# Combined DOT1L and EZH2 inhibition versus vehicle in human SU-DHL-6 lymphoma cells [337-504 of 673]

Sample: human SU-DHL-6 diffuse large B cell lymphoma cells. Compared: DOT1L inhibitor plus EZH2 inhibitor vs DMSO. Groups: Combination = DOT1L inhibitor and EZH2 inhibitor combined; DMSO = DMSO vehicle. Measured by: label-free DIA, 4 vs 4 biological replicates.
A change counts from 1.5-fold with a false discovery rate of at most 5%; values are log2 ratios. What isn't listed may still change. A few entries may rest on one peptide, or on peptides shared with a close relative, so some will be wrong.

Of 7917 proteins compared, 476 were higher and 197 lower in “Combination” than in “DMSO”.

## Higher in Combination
High affinity 3',5'-cyclic-AMP phosphodiesterase 7A (PDE7A); +0.9, 4/4 agree, q=0.0008
Bone marrow stromal antigen 2 (BST2); +0.9, 3/3 agree, q=0.03
Leptin receptor gene-related protein (LEPROT); +0.9, 4/4 agree, q=0.04
Bone morphogenetic protein receptor type-2 (BMPR2); +0.9, 4/4 agree, q=0.0009
Acyl-CoA:lysophosphatidylglycerol acyltransferase 1 (LPGAT1); +0.9, 4/4 agree, q=0.0007
HLA class II histocompatibility antigen gamma chain (CD74); +0.9, 4/4 agree, q=0.0003
Required for meiotic nuclear division protein 1 homolog (RMND1); +0.9, 4/4 agree, q=0.009
Sideroflexin-5 (SFXN5); +0.9, 4/4 agree, q=0.0001
E3 ubiquitin-protein ligase RNF13 (RNF13); +0.9, 4/4 agree, q=0.002
Zinc transporter ZIP11 (SLC39A11); +0.9, 4/4 agree, q=0.0004
Disrupted in schizophrenia 1 protein (DISC1); +0.9, 4/4 agree, q=0.01
Tumor necrosis factor receptor superfamily member 1A (TNFRSF1A); +0.9, 4/4 agree, q=0.04
Transmembrane protein 254 (TMEM254); +0.9, 4/4 agree, q=0.0002
Embigin (EMB); +0.9, 4/4 agree, q=0.004
Acyl-CoA dehydrogenase family member 10 (ACAD10); +0.9, 3/3 agree, q=0.02
Thymidine kinase 2, mitochondrial (TK2); +0.9, 4/4 agree, q=0.006
Lysophospholipase D GDPD1 (GDPD1); +0.9, 4/4 agree, q=0.002
Glycosylated lysosomal membrane protein (GLMP); +0.9, 4/4 agree, q=0.009
Proton-coupled zinc antiporter SLC30A1 (SLC30A1); +0.9, 4/4 agree, q=0.0007
Gelsolin (GSN); +0.9, 4/4 agree, q=0.007
Gamma-enolase (ENO2); +0.9, 4/4 agree, q=4e-05
Low-density lipoprotein receptor class A domain-containing protein 4 (LDLRAD4); +0.9, 4/4 agree, q=0.001
Integral membrane protein 2C (ITM2C); +0.9, 4/4 agree, q=1e-05
HAUS augmin-like complex subunit 6 (HAUS6); +0.9, 4/4 agree, q=0.006
WW domain-containing oxidoreductase (WWOX); +0.9, 4/4 agree, q=0.0003
Scavenger receptor class F member 1 (SCARF1); +0.8, 4/4 agree, q=0.0003
Glutathione hydrolase 7 (GGT7); +0.8, 4/4 agree, q=0.01
Diacylglycerol kinase delta (DGKD); +0.8, 4/4 agree, q=0.005
Wolframin (WFS1); +0.8, 4/4 agree, q=0.01
Fibroblast growth factor receptor 1 (FGFR1); +0.8, 4/4 agree, q=0.0005
Ephrin-B1 (EFNB1); +0.8, 4/4 agree, q=0.0001
Synaptotagmin-like protein 1 (SYTL1); +0.8, 4/4 agree, q=4e-05
Tumor protein p53-inducible protein 11 (TP53I11); +0.8, 4/4 agree, q=3e-05
Nesprin-1 (SYNE1); +0.8, 4/4 agree, q=0.02
8-oxo-dGDP phosphatase NUDT18 (NUDT18); +0.8, 4/4 agree, q=0.002
Activin receptor type-1 (ACVR1); +0.8, 4/4 agree, q=0.0009
Next to BRCA1 gene 1 protein (NBR1); +0.8, 4/4 agree, q=0.0002
Glutathione peroxidase 3 (GPX3); +0.8, 4/4 agree, q=0.008
Divergent protein kinase domain 1B (DIPK1B); +0.8, 4/4 agree, q=0.007
1-phosphatidylinositol 4,5-bisphosphate phosphodiesterase gamma-1 (PLCG1); +0.8, 4/4 agree, q=0.02
AN1-type zinc finger protein 3 (ZFAND3); +0.8, 4/4 agree, q=0.02
TRPM8 channel-associated factor 2 (TCAF2); +0.8, 4/4 agree, q=0.02
Inactive hydroxysteroid dehydrogenase-like protein 1 (HSDL1); +0.8, 4/4 agree, q=6e-05
Transmembrane protein 14C (TMEM14C); +0.8, 4/4 agree, q=0.003
Zinc finger MIZ domain-containing protein 1 (ZMIZ1); +0.8, 4/4 agree, q=0.003
WW domain binding protein 1-like (WBP1L); +0.8, 4/4 agree, q=0.0003
Phosphatidate phosphatase LPIN1 (LPIN1); +0.8, 4/4 agree, q=0.0005
Polypeptide N-acetylgalactosaminyltransferase 10 (GALNT10); +0.8, 4/4 agree, q=0.008
3-hydroxyisobutyrate dehydrogenase, mitochondrial (HIBADH); +0.8, 4/4 agree, q=5e-05
(Lyso)-N-acylphosphatidylethanolamine lipase (ABHD4); +0.8, 4/4 agree, q=0.002
Transmembrane protein 238 (TMEM238); +0.8, 4/4 agree, q=0.0008
Thrombospondin-4 (THBS4); +0.8, 4/4 agree, q=0.01
Signal peptidase complex catalytic subunit SEC11C (SEC11C); +0.8, 4/4 agree, q=2e-05
Leucine-rich repeats and immunoglobulin-like domains protein 2 (LRIG2); +0.8, 4/4 agree, q=0.002
Carbohydrate sulfotransferase 7 (CHST7); +0.8, 4/4 agree, q=0.01
Auxilin (DNAJC6); +0.8, 4/4 agree, q=0.001
Hepatocyte growth factor activator serine protease (HGFAC); +0.8, 4/4 agree, q=1e-05
Beta-soluble NSF attachment protein (NAPB); +0.8, 4/4 agree, q=0.002
Glycerol-3-phosphate dehydrogenase, mitochondrial (GPD2); +0.8, 4/4 agree, q=5e-05
EVI5-like protein (EVI5L); +0.8, 4/4 agree, q=0.03
Amyloid beta precursor like protein 2 (APLP2); +0.8, 4/4 agree, q=5e-05
Carbohydrate sulfotransferase 11 (CHST11); +0.8, 4/4 agree, q=0.0002
3-ketodihydrosphingosine reductase (KDSR); +0.8, 4/4 agree, q=0.0002
Fibulin-1 (FBLN1); +0.8, 4/4 agree, q=0.001
Platelet-activating factor acetylhydrolase (PLA2G7); +0.8, 4/4 agree, q=0.0006
Phosphoinositide-3-kinase-interacting protein 1 (PIK3IP1); +0.8, 4/4 agree, q=0.02
Receptor expression-enhancing protein 6 (REEP6); +0.8, 4/4 agree, q=0.002
Cytoplasmic protein NCK2 (NCK2); +0.8, 4/4 agree, q=0.03
ADP-ribose glycohydrolase MACROD1 (MACROD1); +0.8, 4/4 agree, q=0.002
5'-3' exonuclease PLD3 (PLD3); +0.8, 4/4 agree, q=3e-05
NLR family member X1 (NLRX1); +0.8, 4/4 agree, q=9e-05
Ras-related protein Rab-12 (RAB12); +0.8, 4/4 agree, q=0.001
N-chimaerin (CHN1); +0.8, 4/4 agree, q=0.003
SAYSvFN domain-containing protein 1 (SAYSD1); +0.8, 3/3 agree, q=0.04
Lysosomal alpha-glucosidase (GAA); +0.8, 4/4 agree, q=0.0004
Dimethylaniline monooxygenase [N-oxide-forming] 4 (FMO4); +0.8, 4/4 agree, q=0.01
Membrane-associated progesterone receptor component 1 (PGRMC1); +0.8, 4/4 agree, q=0.0001
Transcription factor ETV6 (ETV6); +0.8, 4/4 agree, q=5e-05
HLA class I histocompatibility antigen, alpha chain F (HLA-F); +0.8, 4/4 agree, q=0.0006
Adenosine 3'-phospho 5'-phosphosulfate transporter 1 (SLC35B2); +0.8, 4/4 agree, q=0.01
ATP-binding cassette sub-family B member 6 (ABCB6); +0.8, 4/4 agree, q=0.0003
E3 ubiquitin-protein ligase RNF144B (RNF144B); +0.8, 4/4 agree, q=0.04
Alsin (ALS2); +0.8, 4/4 agree, q=0.02
Monocarboxylate transporter 10 (SLC16A10); +0.8, 4/4 agree, q=0.003
Sequestosome-1 (SQSTM1); +0.8, 4/4 agree, q=4e-05
R3H domain-containing protein 2 (R3HDM2); +0.8, 4/4 agree, q=0.007
Transmembrane protein 59 (TMEM59); +0.8, 4/4 agree, q=0.0004
Aminoacylase-1 (ACY1); +0.8, 4/4 agree, q=2e-05
Ras-related protein Rab-8B (RAB8B); +0.8, 4/4 agree, q=5e-05
Leucine-rich repeat and fibronectin type-III domain-containing protein 3 (LRFN3); +0.8, 4/4 agree, q=0.02
Pleckstrin homology domain-containing family A member 1 (PLEKHA1); +0.8, 3/3 agree, q=0.02
CD99 antigen-like protein 2 (CD99L2); +0.8, 4/4 agree, q=0.01
GPI-anchor transamidase component PIGS (PIGS); +0.8, 4/4 agree, q=0.0005
Torsin-2A (TOR2A); +0.8, 4/4 agree, q=0.0002
TRIO and F-actin-binding protein (TRIOBP); +0.8, 4/4 agree, q=0.001
P2X purinoceptor 4 (P2RX4); +0.8, 4/4 agree, q=0.003
Proton-coupled folate transporter (SLC46A1); +0.8, 4/4 agree, q=0.03
Aldehyde dehydrogenase, mitochondrial (ALDH2); +0.8, 4/4 agree, q=0.001
Cyclin-dependent kinase 18 (CDK18); +0.8, 4/4 agree, q=0.0004
Vesicle transport protein SFT2C (SFT2D3); +0.8, 4/4 agree, q=0.001
Carboxypeptidase D (CPD); +0.8, 4/4 agree, q=5e-05
Flotillin-1 (FLOT1); +0.8, 4/4 agree, q=0.0008
F-BAR domain only protein 2 (FCHO2); +0.7, 2/2 agree, q=0.04
Ergosterol biosynthetic protein 28 homolog (ERG28); +0.7, 4/4 agree, q=0.0006
Syntenin-1 (SDCBP); +0.7, 4/4 agree, q=9e-05
Metalloproteinase inhibitor 1 (TIMP1); +0.7, 4/4 agree, q=0.0003
Serine racemase (SRR); +0.7, 4/4 agree, q=4e-05
Aldehyde dehydrogenase X, mitochondrial (ALDH1B1); +0.7, 4/4 agree, q=0.0002
Serine/threonine-protein kinase ULK1 (ULK1); +0.7, 4/4 agree, q=0.002
Saccharopine dehydrogenase-like oxidoreductase (SCCPDH); +0.7, 4/4 agree, q=2e-05
Beta-1,3-glucosyltransferase (B3GLCT); +0.7, 4/4 agree, q=0.0005
Low-density lipoprotein receptor class A domain-containing protein 3 (LDLRAD3); +0.7, 4/4 agree, q=0.003
Major facilitator superfamily domain-containing protein 6 (MFSD6); +0.7, 4/4 agree, q=0.002
Dyslexia-associated protein KIAA0319-like protein (KIAA0319L); +0.7, 4/4 agree, q=0.0004
Small integral membrane protein 24 (SMIM24); +0.7, 4/4 agree, q=0.03
Neuron navigator 1 (NAV1); +0.7, 4/4 agree, q=0.04
BTB/POZ domain-containing protein KCTD18 (KCTD18); +0.7, 4/4 agree, q=0.006
COMM domain-containing protein 5 (COMMD5); +0.7, 4/4 agree, q=0.009
Mitochondrial dicarboxylate carrier (SLC25A10); +0.7, 4/4 agree, q=0.02
STARD3 N-terminal-like protein (STARD3NL); +0.7, 4/4 agree, q=0.0001
F-box only protein 6 (FBXO6); +0.7, 4/4 agree, q=0.04
Alpha-1,6-mannosylglycoprotein 6-beta-N-acetylglucosaminyltransferase A (MGAT5); +0.7, 4/4 agree, q=0.0004
Phenazine biosynthesis-like domain-containing protein (PBLD); +0.7, 4/4 agree, q=0.01
Podocalyxin (PODXL); +0.7, 4/4 agree, q=0.0009
Carbohydrate sulfotransferase 14 (CHST14); +0.7, 4/4 agree, q=0.0001
E3 ubiquitin-protein ligase RNF19B (RNF19B); +0.7, 3/3 agree, q=0.03
Signal peptide peptidase-like 2B (SPPL2B); +0.7, 4/4 agree, q=0.0008
Polyhomeotic-like protein 1 (PHC1); +0.7, 4/4 agree, q=0.006
Low affinity immunoglobulin gamma Fc region receptor II-a (FCGR2A); +0.7, 4/4 agree, q=0.002

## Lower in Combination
PIN2/TERF1-interacting telomerase inhibitor 1 (PINX1); -0.6, 4/4 agree, q=7e-05
ATP-dependent RNA helicase DDX24 (DDX24); -0.6, 4/4 agree, q=1e-05
Histone-lysine N-methyltransferase SETD5 (SETD5); -0.6, 3/3 agree, q=0.03
Y-box-binding protein 1 (YBX1); -0.6, 4/4 agree, q=0.003
E3 ubiquitin-protein ligase DTX1 (DTX1); -0.6, 4/4 agree, q=4e-05
Transcription factor MafK (MAFK); -0.6, 4/4 agree, q=0.02
BAH and coiled-coil domain-containing protein 1 (BAHCC1); -0.6, 4/4 agree, q=0.001
ADP/ATP translocase 3 (SLC25A6); -0.6, 4/4 agree, q=0.03
CD9 antigen (CD9); -0.6, 4/4 agree, q=0.0004
tRNA pseudouridine(38/39) synthase (PUS3); -0.6, 4/4 agree, q=0.004
Chromatin assembly factor 1 subunit A (CHAF1A); -0.6, 4/4 agree, q=4e-05
Kelch-like protein 20 (KLHL20); -0.6, 4/4 agree, q=0.04
DNA-directed RNA polymerase II subunit RPB11-a (POLR2J/POLR2J2/POLR2J3); -0.6, 4/4 agree, q=0.04
Cyclin-dependent kinases regulatory subunit 1 (CKS1B); -0.6, 4/4 agree, q=0.005
DNA nucleotidylexotransferase (DNTT); -0.6, 4/4 agree, q=2e-05
E3 ubiquitin-protein ligase RNF187 (RNF187); -0.6, 4/4 agree, q=0.02
F-box only protein 5 (FBXO5); -0.6, 4/4 agree, q=0.009
G patch domain and ankyrin repeat-containing protein 1 (GPANK1); -0.6, 4/4 agree, q=0.04
Zinc finger protein 608 (ZNF608); -0.6, 4/4 agree, q=0.0003
E3 ubiquitin-protein ligase RAD18 (RAD18); -0.6, 4/4 agree, q=0.0003
Scaffold attachment factor B2 (SAFB2); -0.6, 4/4 agree, q=0.01
Serine protease FAM111B (FAM111B); -0.6, 4/4 agree, q=0.01
Segment polarity protein dishevelled homolog DVL-1 (DVL1); -0.6, 4/4 agree, q=0.03
Akirin-2 (AKIRIN2); -0.6, 2/2 agree, q=0.03
SERPINE1 mRNA-binding protein 1 (SERBP1); -0.6, 4/4 agree, q=0.0002
Toll-like receptor 9 (TLR9); -0.6, 4/4 agree, q=0.002
Ribosomal RNA-processing protein 7 homolog A (RRP7A); -0.6, 4/4 agree, q=0.0002
DCN1-like protein 5 (DCUN1D5); -0.6, 4/4 agree, q=9e-05
Induced myeloid leukemia cell differentiation protein Mcl-1 (MCL1); -0.6, 4/4 agree, q=0.003
Eukaryotic elongation factor 2 kinase (EEF2K); -0.6, 4/4 agree, q=0.0001
Ubiquitin-conjugating enzyme E2 T (UBE2T); -0.6, 4/4 agree, q=8e-05
Mitochondrial import inner membrane translocase subunit Tim13 (TIMM13); -0.6, 4/4 agree, q=0.001
NADH dehydrogenase [ubiquinone] 1 alpha subcomplex subunit 3 (NDUFA3); -0.6, 4/4 agree, q=0.001
Branched-chain-amino-acid aminotransferase, cytosolic (BCAT1); -0.6, 4/4 agree, q=0.002
Uncharacterized protein C9orf40 (C9orf40); -0.6, 4/4 agree, q=0.006
Tyrosine-protein kinase Blk (BLK); -0.6, 4/4 agree, q=0.0005
DNA replication factor Cdt1 (CDT1); -0.6, 3/3 agree, q=0.02
T-cell leukemia/lymphoma protein 1A (TCL1A); -0.6, 4/4 agree, q=6e-05
Adenylate kinase isoenzyme 6 (AK6); -0.6, 4/4 agree, q=0.001